Neurospora crassa NCU09657, GYF domain-containing protein

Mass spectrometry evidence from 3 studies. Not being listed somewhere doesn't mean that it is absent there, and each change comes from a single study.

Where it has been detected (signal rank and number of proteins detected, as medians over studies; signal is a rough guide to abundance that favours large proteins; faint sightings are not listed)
- cultured cells [no. 920 of 3200 (2 studies, 650 to 1200)]
- conidia [no. 980 of 3600 (1 study)]
- mycelium [no. 1500 of 3600 (1 study)]